Psma3 – Proteasome subunit alpha type-3, Mus musculus (entries 1 to 260 of 521)

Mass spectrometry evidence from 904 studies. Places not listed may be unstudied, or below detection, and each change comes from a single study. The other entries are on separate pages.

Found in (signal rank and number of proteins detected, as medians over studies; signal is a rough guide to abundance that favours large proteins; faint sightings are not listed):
• reprogrammed hepatocytes  no. 96 of 3800 (1 study)
• pancreatic cancer organoids  no. 140 of 5100 (1 study)
• mammary xenograft tumor (Homo sapiens with Mus musculus)  no. 210 of 8100 (1 study)
• spermatocytes  no. 220 of 7000 (1 study)
• lung adenocarcinoma cells  no. 250 of 5500 (1 study)
• cortical cultures (Mus musculus with Human alphaherpesvirus 1)  no. 210 of 4100 (1 study)
• cortical cultures  no. 220 of 4200 (1 study)
• neuroblastoma tumor  no. 330 of 8200 (2 studies, 250 to 400)
• spinal cord macrophages  no. 330 of 8400 (1 study)
• midbrain  no. 260 of 5100 (1 study)
• thymus  no. 330 of 7800 (3 studies, 300 to 340)
• cultured microglia  no. 310 of 7000 (1 study)
• NSC-34 cells  no. 310 of 6300 (1 study)
• CD4+ T cells  no. 300 of 6100 (9 studies, middle half 290 to 340)
• tenocytes  no. 310 of 6200 (1 study)
• sperm  no. 260 of 4200 (3 studies, 220 to 470)
• naive CD8+ T cells  no. 280 of 4700 (2 studies, 270 to 300)
• MH22a cells  no. 330 of 6300 (1 study)
• leukemia stem cells  no. 320 of 6100 (2 studies, 260 to 390)
• T cells  no. 300 of 5100 (4 studies, 190 to 750)
• natural killer cells  no. 280 of 4600 (2 studies, 280 to 290)
• cortico-hippocampal neurons  no. 260 of 3800 (1 study)
• primary neurons  no. 410 of 9200 (1 study)
• spermatogonia  no. 330 of 5900 (2 studies, 240 to 420)
• BV-2 cells  no. 340 of 6000 (5 studies, 250 to 490)
• embryonic cerebral cortex  no. 360 of 6200 (2 studies, 290 to 420)
• cultured hippocampal neurons  no. 300 of 4400 (1 study)
• bone marrow inflammatory monocytes  no. 380 of 6700 (1 study)
• N9 microglia  no. 380 of 6300 (1 study)
• head  no. 360 of 5800 (1 study)
• distal colon  no. 380 of 6000 (1 study)
• blood basophils  no. 300 of 3700 (1 study)
• splenic red pulp macrophages  no. 400 of 6400 (1 study)
• spleen T cells  no. 290 of 3300 (1 study)
• hematopoietic progenitor cells  no. 410 of 6600 (1 study)
• T-cell blasts  no. 330 of 4100 (1 study)
• activated B cells  no. 450 of 7800 (2 studies, 450 to 460)
• IMG microglial cells  no. 450 of 7700 (2 studies, 410 to 500)
• proximal colon  no. 400 of 5900 (1 study)
• cortical projection neurons  no. 200 of 1400 (1 study)
• cardiac outflow tract  no. 420 of 6200 (1 study)
• Pfa1 cells  no. 340 of 4100 (1 study)
• round spermatids  no. 420 of 6100 (2 studies, 300 to 550)
• Th17 cells  no. 370 of 4600 (2 studies, 340 to 390)
• cortical thymic epithelial cells  no. 300 of 2900 (1 study)
• MutuDC cells  no. 440 of 6400 (1 study)
• cancer-associated fibroblasts  no. 420 of 5500 (1 study)
• pancreatic cancer cells  no. 480 of 7100 (1 study)
• gonadal adipose tissue  no. 460 of 6400 (1 study)
• B16 cells  no. 430 of 5600 (1 study)
• preosteoclasts  no. 420 of 5600 (1 study)
• microglia  no. 430 of 5600 (10 studies, middle half 350 to 460)
• Hoxb8-FL cells  no. 300 of 2600 (1 study)
• intestine  no. 460 of 6000 (4 studies, 220 to 1200)
• large intestine  no. 500 of 7300 (1 study)
• lens fiber cells  no. 290 of 2300 (1 study)
• pancreatic islets  no. 440 of 5500 (7 studies, 180 to 970)
• C2C12 cells  no. 470 of 6100 (2 studies, 460 to 480)
• CD8+ T cells  no. 480 of 6500 (15 studies, middle half 350 to 720)
• activated splenocytes  no. 430 of 5000 (1 study)
• paw skin  no. 510 of 6900 (2 studies, 480 to 540)
• nucleus pulposus  no. 400 of 4300 (1 study)
• blood progenitor cells  no. 560 of 8300 (1 study)
• AML cells  no. 470 of 5600 (1 study)
• preMegE bone marrow progenitors  no. 410 of 4200 (1 study)
• somites  no. 540 of 7500 (1 study)
• peritoneal mast cells  no. 430 of 4700 (1 study)
• pancreatic epithelial cells  no. 460 of 5400 (1 study)
• cytotoxic T cells  no. 510 of 6600 (5 studies, 380 to 540)
• monocytic MDSCs  no. 270 of 1900 (1 study)
• small cell lung cancer cells  no. 480 of 5700 (1 study)
• alveolar type 2 cells  no. 390 of 3700 (1 study)
• subcutaneous white adipose tissue  no. 490 of 6100 (3 studies, 460 to 630)
• spleen B cells  no. 490 of 5900 (2 studies, 470 to 500)
• late 2-cell embryo  no. 460 of 5200 (2 studies, 340 to 580)
• posterior presomitic mesoderm  no. 550 of 7400 (1 study)
• anterior presomitic mesoderm  no. 560 of 7500 (1 study)
• RAW264.7 cells (Mus musculus with Streptococcus suis)  no. 340 of 2800 (1 study)
• marginal zone B cells  no. 450 of 4900 (1 study)
• spleen  no. 500 of 6100 (13 studies, middle half 310 to 530)
• inhibitory forebrain neurons  no. 400 of 3800 (1 study)
• splenic marginal zone B cells  no. 460 of 4900 (1 study)
• cortical astrocytes  no. 530 of 6500 (1 study)
• skeletal muscle endothelial cells  no. 190 of 810 (1 study)
• pluripotent stem cells  no. 560 of 7000 (1 study)
• thoracic aorta  no. 600 of 7900 (1 study)
• germinal vesicle oocytes  no. 410 of 3800 (2 studies, 390 to 440)
• late 1-cell embryo  no. 490 of 5200 (2 studies, 370 to 610)
• NIH-3T3 cells  no. 440 of 4300 (9 studies, middle half 320 to 730)
• LM3 cells  no. 520 of 5800 (1 study)
• peritoneal macrophages  no. 570 of 6800 (1 study)
• Ba/F3 cells  no. 490 of 4900 (3 studies, 410 to 500)
• preCFU-E bone marrow progenitors  no. 460 of 4400 (1 study)
• GT1-7 cells  no. 420 of 3700 (1 study)
• neural progenitor cells  no. 340 of 2400 (3 studies, 300 to 680)
• tail tendon  no. 340 of 2300 (1 study)
• jejunum  no. 470 of 4500 (4 studies, 170 to 950)
• stomach  no. 610 of 7700 (3 studies, 600 to 1300)
• induced regulatory T cells  no. 440 of 3800 (1 study)
• MEF cells  no. 510 of 5100 (1 study)
• gastruloids  no. 510 of 5000 (1 study)
• lung neutrophils  no. 460 of 4000 (2 studies, 350 to 560)
• lung tumor  no. 510 of 5000 (2 studies, 360 to 660)
• Neuro-2a cells  no. 530 of 5200 (4 studies, 420 to 860)
• bEnd.3 cells  no. 530 of 5300 (2 studies, 480 to 580)
• pre-B cells  no. 400 of 3000 (2 studies, 200 to 600)
• cortical neurons  no. 510 of 4900 (9 studies, middle half 340 to 860)
• bone marrow pro/pre-B cells  no. 470 of 4200 (1 study)
• Hepa 1-6 cells  no. 570 of 6100 (2 studies, 550 to 600)
• epididymal white adipose tissue  no. 510 of 4800 (5 studies, 250 to 640)
• ileum  no. 440 of 3600 (2 studies, 340 to 540)
• primary myoblasts  no. 530 of 5000 (2 studies, 460 to 590)
• ovary  no. 620 of 6900 (2 studies, 530 to 700)
• muscle  no. 440 of 3500 (3 studies, 430 to 490)
• kidney glomerulus  no. 700 of 8800 (1 study)
• peritoneal exudate cells  no. 510 of 4700 (1 study)
• pancreatic beta cells  no. 390 of 2700 (2 studies, 180 to 600)
• LLC cells  no. 550 of 5500 (1 study)
• lung fibroblasts  no. 630 of 7100 (1 study)
• naive CD4+ T cells  no. 440 of 3500 (4 studies, 260 to 690)
• visceral adipose tissue  no. 600 of 6300 (2 studies, 580 to 620)
• colon (Mus musculus with Citrobacter rodentium)  no. 520 of 4700 (1 study)
• lung tumor-derived cells  no. 320 of 1800 (1 study)
• kidney medullary cells  no. 500 of 4200 (1 study)
• testis  no. 570 of 5500 (8 studies, middle half 460 to 610)
• activated T cells  no. 360 of 2300 (1 study)
• neural stem cells  no. 460 of 3600 (4 studies, 370 to 900)
• blastocyst  no. 500 of 4200 (5 studies, 420 to 770)
• lymph node T cells  no. 640 of 7000 (1 study)
• peripheral nerve  no. 420 of 2900 (1 study)
• rectus femoris muscle  no. 400 of 2700 (1 study)
• spinal cord neural stem cells  no. 570 of 5400 (1 study)
• lens  no. 430 of 3100 (2 studies, 420 to 450)
• embryonic fibroblasts  no. 540 of 4800 (26 studies, middle half 460 to 730)
• MIN6 cells  no. 590 of 5600 (2 studies, 270 to 900)
• immortalized macrophages  no. 460 of 3400 (2 studies, 420 to 500)
• adipose tissue  no. 630 of 6500 (1 study)
• cecal submucosal edema  no. 360 of 2100 (1 study)
• spinal cord stem cell cultures  no. 560 of 4900 (1 study)
• iKras PDAC cells  no. 580 of 5100 (1 study)
• subcutaneous adipose tissue  no. 630 of 6200 (2 studies, 580 to 690)
• C2C12 myotubes  no. 490 of 3700 (4 studies, 230 to 1100)
• bone marrow neutrophils  no. 500 of 3700 (4 studies, 300 to 1300)
• skin fibroblasts  no. 600 of 5400 (1 study)
• brainstem  no. 580 of 5000 (2 studies, 540 to 620)
• bone marrow-derived macrophages  no. 490 of 3600 (13 studies, middle half 340 to 780)
• embryonic stem cells  no. 580 of 4900 (26 studies, middle half 460 to 690)
• CGR8 cells  no. 650 of 6000 (1 study)
• CLU177 cells  no. 540 of 4100 (1 study)
• Hoxb8 progenitor cells  no. 590 of 4800 (1 study)
• prostate  no. 470 of 3100 (2 studies, 450 to 500)
• hematopoietic stem cells  no. 340 of 1500 (3 studies, 240 to 3500)
• heart left ventricle  no. 580 of 4600 (4 studies, 380 to 1000)
• calvaria  no. 580 of 4600 (1 study)
• MII oocytes  no. 620 of 5200 (3 studies, 400 to 860)
• bone marrow stromal cells  no. 240 of 800 (1 study)
• liver sinusoidal endothelial cells  no. 700 of 6500 (1 study)
• bone marrow-derived dendritic cells  no. 470 of 2900 (2 studies, 450 to 480)
• bone marrow monocytes  no. 560 of 4100 (1 study)
• Y1 cells  no. 510 of 3400 (1 study)
• mIMCD-3 cells  no. 620 of 5100 (2 studies, 600 to 640)
• neocortex  no. 640 of 5100 (1 study)
• embryo  no. 650 of 5400 (2 studies, 340 to 970)
• synovial fluid  no. 390 of 2000 (1 study)
• flexor digitorum brevis muscle  no. 360 of 1700 (1 study)
• bone marrow-derived dendritic cells (Mus musculus with Murine coronavirus)  no. 450 of 2600 (1 study)
• mammary tumor cells  no. 480 of 2800 (2 studies, 450 to 500)
• ear dermis  no. 400 of 2000 (1 study)
• hippocampal neurons  no. 780 of 7300 (2 studies, 450 to 1100)
• lung endothelial cells  no. 270 of 900 (1 study)
• embryo head  no. 780 of 7400 (1 study)
• NCU10K cells  no. 550 of 3600 (1 study)
• bone marrow-derived macrophages (Mus musculus with Mycobacterium avium)  no. 420 of 2100 (1 study)
• bone marrow  no. 470 of 2600 (5 studies, 370 to 670)
• extensor digitorum longus muscle  no. 540 of 3400 (2 studies, 390 to 690)
• astrocytes  no. 760 of 6800 (2 studies, 680 to 850)
• lung  no. 660 of 5000 (21 studies, middle half 570 to 1100)
• blood myeloid cells  no. 720 of 6000 (1 study)
• diaphragm  no. 730 of 6100 (1 study)
• saliva  no. 490 of 2700 (1 study)
• forearm bone  no. 750 of 6400 (1 study)
• γδT17 cells  no. 740 of 6100 (1 study)
• back skin dermis  no. 410 of 1900 (1 study)
• alveolar macrophages  no. 600 of 4000 (1 study)
• frontal cortex  no. 630 of 4200 (3 studies, 350 to 1100)
• morula  no. 480 of 2400 (4 studies, 400 to 550)
• forebrain excitatory neurons  no. 660 of 4700 (1 study)
• lineage-negative bone marrow cells  no. 620 of 4000 (1 study)
• RAW264.7 cells  no. 600 of 3800 (6 studies, 340 to 1200)
• neural retina  no. 770 of 6200 (2 studies, 610 to 930)
• Hoxb8-derived macrophages  no. 700 of 5100 (2 studies, 640 to 760)
• muscle stem cells  no. 750 of 5900 (2 studies, 750 to 760)
• skin  no. 510 of 2600 (4 studies, 480 to 610)
• intestinal organoids  no. 670 of 4600 (3 studies, 630 to 1100)
• aorta  no. 590 of 3600 (5 studies, 490 to 730)
• retinal progenitor cells  no. 680 of 4700 (1 study)
• colon  no. 580 of 3300 (12 studies, middle half 390 to 700)
• back skin  no. 600 of 3600 (1 study)
• EpH4 cells  no. 430 of 1800 (1 study)
• B cells  no. 800 of 6000 (3 studies, 570 to 1500)
• striatum  no. 720 of 4900 (10 studies, middle half 570 to 970)
• kidney  no. 740 of 5100 (27 studies, middle half 630 to 950)
• blood plasma  no. 290 of 800 (10 studies, middle half 270 to 350)
• fibroblasts  no. 820 of 6400 (2 studies, 780 to 870)
• colonic mucus  no. 400 of 1500 (1 study)
• spinal cord  no. 590 of 3300 (5 studies, 460 to 940)
• granulosa cells  no. 590 of 3200 (1 study)
• podocytes  no. 770 of 5500 (2 studies, 390 to 1100)
• glomeruli  no. 1000 of 9700 (1 study)
• brain endothelial cells  no. 640 of 3700 (6 studies, 450 to 1000)
• ascites  no. 400 of 1500 (2 studies, 390 to 420)
• dorsal root ganglion  no. 940 of 7900 (3 studies, 810 to 1100)
• liver  no. 710 of 4500 (95 studies, middle half 580 to 840)
• splenic CD4+ T cells  no. 440 of 1700 (1 study)
• AML12 cells  no. 680 of 4100 (3 studies, 590 to 770)
• brain interstitial fluid  no. 240 of 510 (1 study)
• MPC3 cells  no. 540 of 2500 (1 study)
• olfactory bulb  no. 650 of 3600 (3 studies, 340 to 1400)
• rod photoreceptors  no. 350 of 1100 (1 study)
• 4-cell embryo  no. 450 of 1700 (4 studies, 400 to 700)
• femur  no. 870 of 6200 (1 study)
• pelvis  no. 860 of 6100 (1 study)
• submandibular gland  no. 690 of 3900 (1 study)
• dorsal root ganglion macrophages  no. 480 of 1900 (1 study)
• E0771 cells  no. 860 of 6000 (1 study)
• sublingual gland  no. 690 of 3900 (1 study)
• 8-cell embryo  no. 490 of 1900 (4 studies, 340 to 790)
• pancreas  no. 940 of 7000 (3 studies, 760 to 1100)
• cortex  no. 650 of 3400 (4 studies, 510 to 720)
• gastrocnemius muscle  no. 620 of 3100 (6 studies, 390 to 1500)
• macrophages  no. 840 of 5500 (2 studies, 600 to 1100)
• brain  no. 750 of 4400 (46 studies, middle half 590 to 1100)
• hepatoma cells  no. 1100 of 8600 (1 study)
• superior mesenteric artery  no. 570 of 2400 (1 study)
• small intestine  no. 890 of 6000 (2 studies, 430 to 1400)
• skeletal muscle  no. 640 of 3000 (18 studies, middle half 480 to 830)
• cerebral cortex  no. 780 of 4400 (16 studies, middle half 690 to 1000)
• Hoxb8-derived neutrophils  no. 740 of 3900 (1 study)
• soleus muscle  no. 700 of 3500 (8 studies, middle half 450 to 870)
• calvarial osteoblasts  no. 830 of 4800 (1 study)
• right atrium  no. 880 of 5500 (2 studies, 770 to 990)
• forepaw  no. 700 of 3500 (1 study)
• tear fluid  no. 430 of 1300 (2 studies, 370 to 500)
• pericytes  no. 850 of 5000 (1 study)
• blood serum  no. 340 of 790 (2 studies, 170 to 510)
• retina  no. 740 of 3800 (14 studies, middle half 610 to 780)
• left atrium  no. 880 of 5300 (2 studies, 770 to 990)
• thalamus  no. 870 of 5200 (2 studies, 800 to 940)
• tendon  no. 730 of 3600 (1 study)
• muscle satellite cells  no. 630 of 2700 (1 study)
• cecum  no. 790 of 4200 (1 study)
• bronchoalveolar lavage fluid  no. 530 of 1900 (2 studies, 500 to 560)
• dentate gyrus granule cell layer  no. 760 of 3700 (1 study)
• activated CD4+ T cells  no. 840 of 4600 (2 studies, 670 to 1000)
• colon tuft cells  no. 360 of 830 (1 study)
• hippocampus  no. 790 of 4100 (48 studies, middle half 640 to 980)
• prefrontal cortex  no. 950 of 5600 (4 studies, 380 to 1200)
• osteoclasts  no. 740 of 3400 (1 study)
• cortical neurons (Mus musculus with West Nile virus)  no. 890 of 4800 (1 study)
• 3T3-L1 adipocytes  no. 700 of 3000 (1 study)